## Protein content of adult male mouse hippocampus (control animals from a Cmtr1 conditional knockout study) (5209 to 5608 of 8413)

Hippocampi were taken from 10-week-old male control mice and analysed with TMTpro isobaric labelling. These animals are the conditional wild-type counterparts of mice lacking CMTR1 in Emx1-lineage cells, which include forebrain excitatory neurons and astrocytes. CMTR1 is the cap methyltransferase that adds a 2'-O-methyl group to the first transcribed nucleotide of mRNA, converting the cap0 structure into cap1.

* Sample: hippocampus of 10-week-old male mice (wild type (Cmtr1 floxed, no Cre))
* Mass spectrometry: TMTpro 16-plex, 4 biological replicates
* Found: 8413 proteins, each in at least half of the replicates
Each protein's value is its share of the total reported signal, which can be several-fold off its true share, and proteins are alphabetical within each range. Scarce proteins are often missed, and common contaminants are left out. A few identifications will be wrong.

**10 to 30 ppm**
* 6030458C11Rik (RIKEN cDNA 6030458C11 gene) [A0A2I3BRJ4]
* Aamdc (Mth938 domain-containing protein) [Q8R0P4]
* Abcg2 (ATP-binding cassette sub-family G member 2) [A0A0R4J0B6]
* Abl1 (Tyrosine-protein kinase ABL1) [P00520]
* Abt1 (Activator of basal transcription 1) [Q9QYL7]
* Actl6a (Actin-like protein 6A) [Q9Z2N8]
* Actr8 (Actin-related protein 8) [Q8R2S9]
* Adarb1 (Double-stranded RNA-specific editase 1) [Q91ZS8]
* Adcy6 (Adenylate cyclase type 6) [A0A2I3BRC5]
* Adi1 (Acireductone dioxygenase) [Q99JT9]
* Adipor1 (Adiponectin receptor protein 1) [Q91VH1]
* Aff4 (AF4/FMR2 family member 4) [Q9ESC8]
* Agbl4 (Cytosolic carboxypeptidase 6) [Q09LZ8]
* Akap13 (A-kinase anchor protein 13) [A0A140LJJ5]
* Akr1c18 (Aldo-keto reductase family 1 member C18) [Q8K023]
* Aldh16a1 (Aldehyde dehydrogenase family 16 member A1) [A0A1B0GSU0]
* Aldh1a2 (Retinal dehydrogenase 2) [Q62148]
* Aldoart2 (Fructose-bisphosphate aldolase) [A6ZI47]
* Alpl (Alkaline phosphatase, tissue-nonspecific isozyme) [P09242]
* Amdhd2 (Amidohydrolase domain-containing protein 2) [F7CUP3]
* Ankh (Mineralization regulator ANKH) [Q9JHZ2]
* Ankrd13a (Ankyrin repeat domain-containing protein 13A) [Q80UP5]
* Ankrd34b (Ankyrin repeat domain-containing protein 34B) [Q3UUF8]
* Ano6 (Anoctamin-6) [Q6P9J9]
* Ap4b1 (AP complex subunit beta) [B0V3P3]
* Apc2 (Adenomatous polyposis coli protein 2) [G5E832]
* Apoa4 (Apolipoprotein A-IV) [P06728]
* Appbp2 (Amyloid protein-binding protein 2) [Q9DAX9]
* Arel1 (Apoptosis-resistant E3 ubiquitin protein ligase 1) [Q8CHG5]
* Arhgap45 (Rho GTPase-activating protein 45) [D3Z7R7]
* Arl6 (ADP-ribosylation factor-like protein 6) [O88848]
* Asf1a (Histone chaperone ASF1A) [Q9CQE6]
* Atp11c (Phospholipid-transporting ATPase) [E9QKK8]
* Atp1a4 (Sodium/potassium-transporting ATPase subunit alpha-4) [Q9WV27]
* Atp6v1g1 (V-type proton ATPase subunit G 1) [Q9CR51]
* Atp7a (Copper-transporting ATPase 1) [Q64430]
* B4galnt1 (Beta-1,4 N-acetylgalactosaminyltransferase 1) [Q09200]
* Bag3 (BAG family molecular chaperone regulator 3) [Q9JLV1]
* Bbs5 (Bardet-Biedl syndrome 5 protein homolog) [A2AUC6]
* Bckdk (Protein-serine/threonine kinase) [A0A0U1RNL7]
* Bicd2 (Protein bicaudal D homolog 2) [Q921C5]
* Bms1 (BMS1 homolog, ribosome assembly protein (Yeast)) [Q6PGF5]
* Bptf (Bromodomain PHD finger transcription factor) [A2A654]
* Brd9 (Bromodomain-containing protein 9) [A0A0R4J175]
* Ca1 (Carbonic anhydrase 1) [P13634]
* Cables2 (CDK5 and ABL1 enzyme substrate 2) [Q8K3M5]
* Cacna1g (Voltage-dependent T-type calcium channel subunit alpha) [E9PWL1]
* Cacna1h (Voltage-dependent T-type calcium channel subunit alpha-1H) [E9Q6P9]
* Camta1 (Calmodulin-binding transcription activator 1) [A2A891]
* Card6 (Caspase recruitment domain family, member 6) [E9PWH2]
* Casp3 (Caspase-3) [P70677]
* Cblb (E3 ubiquitin-protein ligase CBL-B) [Q3TTA7]
* Ccdc186 (Coiled-coil domain-containing protein 186) [Q8C9S4]
* Cd151 (CD151 antigen) [O35566]
* Cdc27 (Cell division cycle protein 27 homolog) [A2A6Q5]
* Cdk19 (Cyclin-dependent kinase 19) [G5E8L1]
* Cds1 (Phosphatidate cytidylyltransferase 1) [P98191]
* Cers1 (Ceramide synthase 1) [P27545]
* Cers2 (Ceramide synthase 2) [Q924Z4]
* Cetn3 (Centrin-3) [O35648]
* Chrm3 (Muscarinic acetylcholine receptor M3) [Q9ERZ3]
* Ckm (Creatine kinase M-type) [P07310]
* Clcn7 (H(+)/Cl(-) exchange transporter 7) [O70496]
* Cldnd1 (Claudin domain-containing protein 1) [Q9CQX5]
* Clns1a (Chloride channel, nucleotide sensitive 1A) [Q923F1]
* Clstn2 (Calsyntenin-2) [Q9ER65]
* Clstn3 (Calsyntenin-3) [D3Z601]
* Cnih4 (Protein cornichon homolog 4) [Q9CX13]
* Cnn1 (Calponin-1) [Q08091]
* Cnot7 (CCR4-NOT transcription complex subunit 7) [Q60809]
* Coro6 (Coronin-6) [Q920M5]
* Crhbp (Corticotropin-releasing factor-binding protein) [A0A217FL62]
* Csl (Citrate synthase) [Q80X68]
* Csnk1d (Casein kinase I isoform delta) [Q9DC28]
* Cstf2 (Cleavage stimulation factor subunit 2) [Q8BIQ5]
* Cstpp1 (Centriolar satellite-associated tubulin polyglutamylase complex regulator 1) [Q8BHR8]
* Ctsf (Cathepsin F) [Q9R013]
* Cttnbp2nl (CTTNBP2 N-terminal-like protein) [Q99LJ0]
* Cutc (Copper homeostasis protein cutC homolog) [F8WHX2]
* Cxxc1 (CXXC-type zinc finger protein 1) [Q9CWW7]
* Cyb561 (Transmembrane ascorbate-dependent reductase CYB561) [Q60720]
* Cyp4x1 (Cytochrome P450 4X1) [A2A9Y7]
* Dcp2 (m7GpppN-mRNA hydrolase) [Q9CYC6]
* Dcun1d4 (DCN1-like protein) [Q8C5X2]
* Dcun1d5 (DCN1-like protein 5) [Q9CXV9]
* Ddias (DNA damage-induced apoptosis suppressor protein) [Q6NZG4]
* Ddx18 (ATP-dependent RNA helicase DDX18) [Q8K363]
* Ddx20 (Probable ATP-dependent RNA helicase DDX20) [Q9JJY4]
* Dennd11 (DENN domain-containing protein 11) [Q3UHG7]
* Deptor (DEP domain-containing mTOR-interacting protein) [Q570Y9]
* Dguok (Deoxyguanosine kinase, mitochondrial) [Q9QX60]
* Dhcr7 (7-dehydrocholesterol reductase) [A0A140LIT2]
* Dhps (Deoxyhypusine synthase) [Q3TXU5]
* Dkk3 (Dickkopf-related protein 3) [Q9QUN9]
* Dmac2l (ATP synthase subunit s, mitochondrial) [Q9CRA7]
* Doc2a (Double C2-like domain-containing protein alpha) [Q7TNF0]
* Dock6 (Dedicator of cytokinesis protein 6) [A0A1L1SQR4]
* Dohh (Deoxyhypusine hydroxylase) [Q99LN9]
* Dok6 (Docking protein 6) [Q2MHE5]
* Dph5 (Diphthine methyl ester synthase) [Q9CWQ0]
* Dstyk (Dual serine/threonine and tyrosine protein kinase) [Q6XUX1]
* Dusp12 (Dual specificity protein phosphatase 12) [Q9D0T2]
* Ebag9 (Receptor-binding cancer antigen expressed on SiSo cells) [Q9D0V7]
* Echdc3 (Enoyl-CoA hydratase domain-containing protein 3, mitochondrial) [Q9D7J9]
* Ehmt1 (Histone-lysine N-methyltransferase EHMT1) [A0A0H2UH19]
* Eif2ak4 (Non-specific serine/threonine protein kinase) [A2AUM0]
* Eif5a2 (Eukaryotic translation initiation factor 5A-2) [Q8BGY2]
* Elf4 (ETS-related transcription factor Elf-4) [Q9Z2U4]
* Elmod2 (ELMO domain-containing protein 2) [Q8BGF6]
* Elp6 (Elongator complex protein 6) [Q8BK75]
* Endog (Endonuclease G, mitochondrial) [O08600]
* Enpep (Glutamyl aminopeptidase) [P16406]
* Ephb1 (Ephrin type-B receptor 1) [Q8CBF3]
* Erg28 (Ergosterol biosynthetic protein 28 homolog) [Q9ERY9]
* Ergic3 (Endoplasmic reticulum-Golgi intermediate compartment protein 3) [Q9CQE7]
* Ero1b (ERO1-like protein beta) [Q8R2E9]
* Extl2 (Exostosin-like 2) [Q3TSR0]
* F11r (Junctional adhesion molecule A) [O88792]
* Fam117b (Protein FAM117B) [Q3U3E2]
* Fam219a (2310028H24Rik protein) [A2ANP1]
* Fam76a (Protein FAM76A) [Q922G2]
* Fbln5 (Fibulin-5) [A0A1Y7VJW9]
* Fbxl17 (F-box/LRR-repeat protein 17) [Q9QZN1]
* Fbxl2 (F-box/LRR-repeat protein 2) [Q8BH16]
* Fen1 (Flap endonuclease 1) [Q91Z50]
* Fgfr1op2 (FGFR1 oncogene partner 2 homolog) [Q9CRA9]
* Fkbp9 (Peptidyl-prolyl cis-trans isomerase FKBP9) [Q9Z247]
* Fkrp (Ribitol 5-phosphate transferase FKRP) [Q8CG64]
* Foxk2 (Forkhead box protein K2) [Q3UCQ1]
* Fuom (Fucose mutarotase) [F6SJM7]
* Fv1 (Friend virus susceptibility protein 1) [P70213]
* Galnt2 (Polypeptide N-acetylgalactosaminyltransferase 2) [Q6PB93]
* Gbp7 (Guanylate-binding protein 7) [Q91Z40]
* Gcat (2-amino-3-ketobutyrate coenzyme A ligase, mitochondrial) [O88986]
* Gfer (Sulfhydryl oxidase) [A0A3Q4EGL6]
* Gfra2 (GDNF family receptor alpha-2) [O08842]
* Gm17087 (Predicted gene 17087) [V9GXQ2]
* Gng5 (Guanine nucleotide-binding protein G(I)/G(S)/G(O) subunit gamma-5) [Q80SZ7]
* Gng7 (Guanine nucleotide-binding protein G(I)/G(S)/G(O) subunit gamma-7) [Q61016]
* Gnl3l (Guanine nucleotide-binding protein-like 3-like protein) [Q6PGG6]
* Gorasp1 (Golgi reassembly-stacking protein 1) [Q91X51]
* Gpalpp1 (GPALPP motifs-containing protein 1) [Q69ZC8]
* Gpr107 (Protein GPR107) [Q8BUV8]
* Gpx3 (Glutathione peroxidase 3) [P46412]
* Grin3a (Glutamate receptor ionotropic, NMDA 3A) [A2AIR5]
* Gtf3c3 (General transcription factor IIIC, polypeptide 3) [Q3TMP1]
* Haghl (Hydroxyacylglutathione hydrolase-like protein) [Q9DB32]
* Hmgn1 (Non-histone chromosomal protein HMG-14) [A0A3B2W3M7]
* Hmgn2 (Hmgn2 protein) [Q5XK38]
* Hmgn3 (High mobility group nucleosome-binding domain-containing protein 3) [Q9DCB1]
* Hspb1 (Heat shock protein beta-1) [P14602]
* Hykk (Hydroxylysine kinase) [Q5U5V2]
* Ift172 (Intraflagellar transport protein 172 homolog) [Q6VH22]
* Ift74 (Intraflagellar transport protein 74 homolog) [Q8BKE9]
* Ighg2c (Immunoglobulin heavy constant gamma 2C) [A0A0A6YY53]
* Ighv1-42 (Immunoglobulin heavy variable V1-42) [A0A075B5V6]
* Il16 (Pro-interleukin-16) [O54824]
* Ipo13 (Importin-13) [Q8K0C1]
* Ipo8 (Importin-8) [Q7TMY7]
* Irf2bp1 (Interferon regulatory factor 2-binding protein 1) [Q8R3Y8]
* Irf2bp2 (Interferon regulatory factor 2-binding protein 2) [E9Q1P8]
* Irs2 (Insulin receptor substrate 2) [P81122]
* Isy1 (Pre-mRNA-splicing factor ISY1 homolog) [Q69ZQ2]
* Itgb1bp1 (Integrin beta-1-binding protein 1) [O35671]
* Itgb5 (Integrin beta) [Q6PE70]
* Itih2 (Inter-alpha-trypsin inhibitor heavy chain H2) [Q61703]
* Itpkb (Kinase) [B2RXC2]
* Jagn1 (Protein jagunal homolog 1) [Q5XKN4]
* Kank4 (KN motif and ankyrin repeat domain-containing protein 4) [Q6P9J5]
* Kcnf1 (Voltage-gated potassium channel regulatory subunit KCNF1) [Q7TSH7]
* Kcnh1 (Potassium voltage-gated channel subfamily H member 1) [A0A1L1M1J8]
* Kcnip3 (Calsenilin isoform 4) [Q3YAA9]
* Kcnj6 (G protein-activated inward rectifier potassium channel 2) [A0A338P6L0]
* Kcnj9 (G protein-activated inward rectifier potassium channel 3) [P48543]
* Kctd10 (BTB/POZ domain-containing adapter for CUL3-mediated RhoA degradation protein 3) [Q922M3]
* Klhl5 (Kelch-like 5) [Q6PFE1]
* Lbr (Delta(14)-sterol reductase LBR) [Q3U9G9]
* Lifr (Leukemia inhibitory factor receptor) [P42703]
* Lin7c (Protein lin-7 homolog C) [O88952]
* Lipt2 (Octanoyl-[acyl-carrier-protein]:protein N-octanoyltransferase LIPT2, mitochondrial) [Q9D009]
* Lrrc4c (Leucine-rich repeat-containing protein 4C) [Q8C031]
* Lss (Lanosterol synthase) [Q8BLN5]
* Man1a2 (Mannosyl-oligosaccharide 1,2-alpha-mannosidase IB) [P39098]
* Man2b1 (Lysosomal alpha-mannosidase) [O09159]
* Map3k13 (Mitogen-activated protein kinase kinase kinase 13) [Q1HKZ5]
* Mapkap1 (Target of rapamycin complex 2 subunit MAPKAP1) [Q8BKH7]
* Mcc (Mutated in colorectal cancers) [G3UW40]
* Mcur1 (Mitochondrial calcium uniporter regulator 1) [Q9CXD6]
* Med1 (Mediator of RNA polymerase II transcription subunit 1) [Q925J9]
* Med12 (Mediator of RNA polymerase II transcription subunit 12) [A2AGH8]
* Med16 (Mediator of RNA polymerase II transcription subunit 16) [Q6PGF3]
* Med25 (Mediator complex subunit 25) [A0A140LHG7]
* Mettl16 (U6 small nuclear RNA (adenine-(43)-N(6))-methyltransferase) [Q5SW15]
* Mfge8 (Lactadherin) [P21956]
* Mfsd5 (Molybdate-anion transporter) [Q921Y4]
* Mlst8 (Target of rapamycin complex subunit LST8) [Q9DCJ1]
* Mme (Neprilysin) [Q61391]
* Mmp17 (Matrix metalloproteinase-17) [Q9R0S3]
* Mpped2 (Metallophosphoesterase MPPED2) [B1APT1]
* Mrpl49 (Large ribosomal subunit protein mL49) [Q9CQ40]
* Mrpl50 (Large ribosomal subunit protein mL50) [Q8VDT9]
* Mrps2 (Small ribosomal subunit protein uS2m) [Q924T2]
* Msh2 (DNA mismatch repair protein Msh2) [P43247]
* Msh6 (DNA mismatch repair protein Msh6) [P54276]
* Mtrf1 (Peptide chain release factor 1, mitochondrial) [Q8K126]
* Mvb12b (Multivesicular body subunit 12B) [Q6KAU4]
* Myl10 (Myosin regulatory light chain 10) [E9QNY3]
* Myo16 (Unconventional myosin-XVI) [Q5DU14]
* Myt1l (Myelin transcription factor 1-like protein) [P97500]
* Naglu (Alpha-N-acetylglucosaminidase) [O88325]
* Neb (Nebulin) [E9Q1W3]
* Nek6 (Serine/threonine-protein kinase Nek6) [Q9ES70]
* Nfia (Nuclear factor 1) [B1AUB9]
* Nfib (Nuclear factor 1) [I7HIP8]
* Ninj1 (Ninjurin-1) [O70131]
* Nmd3 (60S ribosomal export protein NMD3) [Q99L48]
* Nme7 (Nucleoside diphosphate kinase homolog 7) [Q9QXL8]
* Noa1 (Nitric oxide-associated protein 1) [Q9JJG9]
* Noct (Nocturnin) [O35710]
* Notch2 (Neurogenic locus notch homolog protein 2) [O35516]
* Npdc1 (Neural proliferation differentiation and control protein 1) [A2AJ23]
* Npepl1 (Probable aminopeptidase NPEPL1) [Q6NSR8]
* Nr2f1 (COUP transcription factor 1) [Q60632]
* Nsd2 (Histone-lysine N-methyltransferase NSD2) [Q8BVE8]
* Nsg1 (Neuronal vesicle trafficking-associated protein 1) [Q62092]
* Ntpcr (Cancer-related nucleoside-triphosphatase homolog) [Q9CQA9]
* Nubp2 (Cytosolic Fe-S cluster assembly factor NUBP2) [Q9R061]
* Nudcd2 (NudC domain-containing protein 2) [E0CYQ2]
* Nudt12 (NAD-capped RNA hydrolase NUDT12) [Q9DCN1]
* Nudt16 (U8 snoRNA-decapping enzyme) [Q6P3D0]
* Nudt18 (8-oxo-dGDP phosphatase NUDT18) [Q3U2V3]
* Nuf2 (Kinetochore protein Nuf2) [Q99P69]
* Nup43 (Nucleoporin Nup43) [P59235]
* Nvl (Nuclear valosin-containing protein-like) [Q9DBY8]
* Nyap2 (Neuronal tyrosine-phosphorylated phosphoinositide-3-kinase adapter 2) [A0A0R4J1X0]
* Osbpl7 (Oxysterol-binding protein) [A2A716]
* Otud7a (OTU domain-containing protein 7A) [Q8R554]
* P2rx7 (P2X purinoceptor) [C8YIX4]
* Pak6 (Serine/threonine-protein kinase PAK 6) [Q3ULB5]
* Papss2 (3'-phosphoadenosine-5'-phosphosulfate synthase) [A0A494B923]
* Pard3 (Pard3 protein) [B7ZNY3]
* Parg (Poly(ADP-ribose) glycohydrolase) [G3X8U8]
* Pbxip1 (Pre-B-cell leukemia transcription factor-interacting protein 1) [Q3TVI8]
* Pcnx1 (Pecanex-like protein 1) [Q9QYC1]
* Pcp4 (Calmodulin regulator protein PCP4) [P63054]
* Pdcd11 (Protein RRP5 homolog) [Q6NS46]
* Pdgfrb (Platelet-derived growth factor receptor beta) [P05622]
* Pdlim4 (PDZ and LIM domain protein 4) [P70271]
* Pdlim7 (PDZ and LIM domain protein 7) [Q3TJD7]
* Phaf1 (Phagosome assembly factor 1) [Q922R1]
* Phyhd1 (Phytanoyl-CoA dioxygenase domain-containing protein 1) [A0A0R4J137]
* Pid1 (PTB-containing, cubilin and LRP1-interacting protein) [Q3UBG2]
* Pin4 (Peptidyl-prolyl cis-trans isomerase NIMA-interacting 4) [Q9CWW6]
* Pla2g6 (85/88 kDa calcium-independent phospholipase A2) [P97819]
* Plekhd1 (Pleckstrin homology domain-containing family D member 1) [B2RPU2]
* Plxna3 (Plexin-A3) [P70208]
* Pnkp (Bifunctional polynucleotide phosphatase/kinase) [Q9JLV6]
* Podxl (Podocalyxin) [Q9R0M4]
* Pofut1 (GDP-fucose protein O-fucosyltransferase 1) [Q3UXG7]
* Polr2d (DNA-directed RNA polymerase II subunit RPB4) [Q9D7M8]
* Ppp1cc (Serine/threonine-protein phosphatase PP1-gamma catalytic subunit) [P63087]
* Ppp1r14a (Protein phosphatase 1 regulatory subunit 14A) [Q91VC7]
* Ppp4r2 (Serine/threonine-protein phosphatase 4 regulatory subunit 2) [Q0VGB7]
* Pptc7 (Protein phosphatase PTC7 homolog) [Q6NVE9]
* Prdm2 (PR domain-containing 2, with ZNF domain) [A2A7B5]
* Prkrip1 (PRKR-interacting protein 1) [Q9CWV6]
* Prpf18 (Pre-mRNA-splicing factor 18) [Q8BM39]
* Prps2 (Ribose-phosphate pyrophosphokinase 2) [Q9CS42]
* Ptpmt1 (Phosphatidylglycerophosphatase and protein-tyrosine phosphatase 1) [Q66GT5]
* Ptpn12 (Tyrosine-protein phosphatase non-receptor type 12) [P35831]
* Ptpro (Receptor-type tyrosine-protein phosphatase O) [E9PVJ6]
* Ptprr (Receptor-type tyrosine-protein phosphatase R) [Q62132]
* Pwp1 (Periodic tryptophan protein 1 homolog) [Q99LL5]
* Pwwp3a (PWWP domain-containing DNA repair factor 3A) [Q6DID5]
* Q8K207 (Uncharacterized protein C1orf21 homolog)
* Qsox2 (Sulfhydryl oxidase 2) [Q3TMX7]
* Rabl3 (Rab-like protein 3) [Q9D4V7]
* Rad50 (DNA repair protein RAD50) [P70388]
* Rai14 (Ankycorbin) [Q9EP71]
* Rapgef6 (Rap guanine nucleotide exchange factor (GEF) 6) [B2RUJ6]
* Rbm28 (RNA-binding protein 28) [Q8CGC6]
* Rbm7 (RNA-binding protein 7) [Q9CQT2]
* Rcbtb2 (RCC1 and BTB domain-containing protein 2) [Q99LJ7]
* Rcc1 (Regulator of chromosome condensation) [Q8VE37]
* Reep3 (Receptor expression-enhancing protein 3) [Q99KK1]
* Rgs20 (Regulator of G-protein signaling 20) [Q9QZB1]
* Rhobtb2 (Rho-related BTB domain-containing protein 2) [Q91V93]
* Rhoq (Rho-related GTP-binding protein RhoQ) [Q8R527]
* Rif1 (Telomere-associated protein RIF1) [Q6PR54]
* Rnf13 (E3 ubiquitin-protein ligase RNF13) [O54965]
* Rnf167 (E3 ubiquitin-protein ligase RNF167) [Q91XF4]
* Romo1 (Reactive oxygen species modulator 1) [P60603]
* Rpa3 (Replication protein A 14 kDa subunit) [Q9CQ71]
* Rprd2 (Regulation of nuclear pre-mRNA domain-containing protein 2) [Q6NXI6]
* Rps6ka4 (Ribosomal protein S6 kinase alpha-4) [Q9Z2B9]
* Rrm2b (Ribonucleoside-diphosphate reductase subunit M2 B) [D3Z2A4]
* Rtl8b (CAAX box 1 homolog A (Human)) [Q9D1F0]
* Rtn4r (Reticulon-4 receptor) [Q99PI8]
* Saal1 (Protein SAAL1) [Q9D2C2]
* Sar1b (Small COPII coat GTPase SAR1B) [Q9CQC9]
* Scfd2 (Sec1 family domain-containing protein 2) [Q8BTY8]
* Sdc3 (Syndecan-3) [Q64519]
* Sec24d (Sec24-related gene family, member D (S. cerevisiae)) [Q6NXL1]
* Senp8 (Sentrin-specific protease 8) [Q9D2Z4]
* Setd1a (Histone-lysine N-methyltransferase SETD1A) [E9PYH6]
* Sf3b4 (Splicing factor 3B subunit 4) [Q8QZY9]
* Sf3b6 (Splicing factor 3B subunit 6) [P59708]
* Sh3bp4 (SH3 domain-binding protein 4) [Q921I6]
* Shisa4 (Protein shisa-4) [Q8CA71]
* Sin3b (Paired amphipathic helix protein Sin3b) [Q62141]
* Slc33a1 (Acetyl-coenzyme A transporter 1) [Q99J27]
* Slc38a1 (Sodium-coupled neutral amino acid symporter 1) [Q8K2P7]
* Slc38a9 (Neutral amino acid transporter 9) [Q8BGD6]
* Slc39a11 (Zinc transporter ZIP11) [Q8BWY7]
* Slc7a2 (Cationic amino acid transporter 2) [P18581]
* Slitrk3 (SLIT and NTRK-like protein 3) [Q810B9]
* Smad3 (Mothers against decapentaplegic homolog 3) [Q8BUN5]
* Smarcad1 (SWI/SNF-related matrix-associated actin-dependent regulator of chromatin subfamily A containing DEAD/H box 1) [Q04692]
* Smarcd3 (SWI/SNF-related matrix-associated actin-dependent regulator of chromatin subfamily D member 3) [Q6P9Z1]
* Smn1 (Survival motor neuron protein) [P97801]
* Smpd4 (Sphingomyelin phosphodiesterase 4) [Q6ZPR5]
* Sorbs3 (Sorbs3 protein) [Q8K0M3]
* Sparc (Osteonectin) [A0A1L1SSH9]
* Spock1 (Sparc/osteonectin, cwcv and kazal-like domains proteoglycan 1) [Q6DIC9]
* Spred3 (Sprouty-related, EVH1 domain-containing protein 3) [Q6P6N5]
* Sptlc2 (Serine palmitoyltransferase 2) [P97363]
* Srp14 (Signal recognition particle 14 kDa protein) [P16254]
* Srsf12 (Serine/arginine-rich-splicing factor 12) [A3KG57]
* Srsf9 (Serine/arginine-rich splicing factor 9) [Q9D0B0]
* Ssr4 (Signal sequence receptor subunit delta) [Q9D8L3]
* St8sia3 (Alpha-N-acetylneuraminate alpha-2,8-sialyltransferase ST8SIA3) [Q64689]
* Stac2 (SH3 and cysteine-rich domain-containing protein 2) [Q8R1B0]
* Stat2 (Signal transducer and activator of transcription) [Q9QXJ2]
* Steap3 (Metalloreductase STEAP3) [A0A0R4J1G9]
* Stk3 (Non-specific serine/threonine protein kinase) [A0A2I3BQE0]
* Stk38 (Serine/threonine-protein kinase 38) [Q91VJ4]
* Stmn3 (Stathmin-3) [O70166]
* Stmn4 (Stathmin-4) [D3Z4C2]
* Stx4 (Syntaxin-4) [P70452]
* Sun1 (SUN domain-containing protein 1) [Q9D666]
* Susd2 (Sushi domain-containing protein 2) [Q9DBX3]
* Svil (Supervillin) [E9Q3Z5]
* Syf2 (Pre-mRNA-splicing factor SYF2) [Q9D198]
* Syt13 (Synaptotagmin-13) [Q9EQT6]
* Tbr1 (T-box brain protein 1) [A2AR81]
* Tceal1 (Transcription elongation factor A protein-like 1) [Q921P9]
* Tcf4 (Tcf4 protein) [Q91YV0]
* Tex264 (Testis-expressed protein 264 homolog) [E9Q137]
* Thg1l (Probable tRNA(His) guanylyltransferase) [Q9CY52]
* Tiam2 (Rho guanine nucleotide exchange factor TIAM2) [Q6ZPF3]
* Timm10b (Mitochondrial import inner membrane translocase subunit Tim10 B) [Q9WV96]
* Tle3 (Transducin-like enhancer protein 3) [J3KMT7]
* Tmed4 (Transmembrane emp24 domain-containing protein 4) [Q8R1V4]
* Tmem121b (Transmembrane protein 121B) [Q99MX7]
* Tmem143 (Transmembrane protein 143) [Q8VD26]
* Tmem177 (Transmembrane protein 177) [Q8BPE4]
* Tmem230 (Transmembrane protein 230) [Q8CIB6]
* Tmem237 (Transmembrane protein 237) [Q3V0J1]
* Tnip1 (TNFAIP3-interacting protein 1) [D3Z2W0]
* Tns3 (Tensin-3) [Q5SSZ5]
* Tpgs1 (Tubulin polyglutamylase complex subunit 1) [Q99MS8]
* Trappc13 (Trafficking protein particle complex subunit 13) [Q3TIR1]
* Trim36 (E3 ubiquitin-protein ligase Trim36) [Q80WG7]
* Trmt1 (tRNA (guanine(26)-N(2))-dimethyltransferase) [E9PWD4]
* Trmt1l (TRMT1-like protein) [A0A0R4J0U8]
* Trp53rkb (Non-specific serine/threonine protein kinase) [Q543M9]
* Tut7 (Terminal uridylyltransferase 7) [Q5BLK4]
* Tyw3 (tRNA wybutosine-synthesizing protein 3 homolog) [Q8BSA9]
* Ubl7 (Ubiquitin-like protein 7) [Q91W67]
* Ubr7 (Putative E3 ubiquitin-protein ligase UBR7) [Q8BU04]
* Ubtd2 (Ubiquitin domain-containing protein 2) [Q6PGH0]
* Ulk2 (Serine/threonine-protein kinase ULK2) [Q9QY01]
* Unk (RING finger protein unkempt homolog) [Q8BL48]
* Urgcp (Up-regulator of cell proliferation) [Q5NCI0]
* Usp48 (Ubiquitin carboxyl-terminal hydrolase 48) [Q3V0C5]
* Utp15 (U3 small nucleolar RNA-associated protein 15 homolog) [Q8C7V3]
* Vangl2 (Vang-like protein) [D3YY75]
* Vma21 (Vacuolar ATPase assembly integral membrane protein Vma21) [Q78T54]
* Vtn (Vitronectin) [P29788]
* Wdcp (WD repeat and coiled-coil-containing protein) [A0A1Y7VJP4]
* Wdfy1 (WD repeat and FYVE domain-containing protein 1) [E9Q4P1]
* Wdr19 (WD repeat-containing protein 19) [Q3UGF1]
* Wdr24 (GATOR2 complex protein WDR24) [Q8CFJ9]
* Wdr33 (pre-mRNA 3' end processing protein WDR33) [Q8K4P0]
* Wdr43 (WD repeat-containing protein 43) [Q6ZQL4]
* Wdr45 (WD repeat domain phosphoinositide-interacting protein 4) [Q91VM3]
* Wdr70 (WD repeat-containing protein 70) [Q3TWF6]
* Wsb2 (WD repeat and SOCS box-containing protein 2) [O54929]
* Xab2 (Pre-mRNA-splicing factor SYF1) [Q9DCD2]
* Xk (Endoplasmic reticulum membrane adapter protein XK) [Q9QXY7]
* Xkr7 (XK-related protein 7) [Q5GH64]
* Xpo4 (Exportin-4) [Q9ESJ0]
* Yif1b (Protein YIF1B) [Q9CX30]
* Yme1l1 (ATP-dependent zinc metalloprotease YME1L1) [O88967]
* Zbtb20 (Zinc finger and BTB domain-containing protein 20) [Q8K0L9]
* Zc3hc1 (Nuclear-interacting partner of ALK) [H3BKM2]
* Zfp37 (Zinc finger protein 37) [Q6P3Z4]
* Zfyve16 (Zinc finger FYVE domain-containing protein 16) [Q80U44]
* Zmynd11 (Zinc finger MYND domain-containing protein 11) [Q8BJZ0]
* Znf22 (Zinc finger protein 22) [Q9ERU3]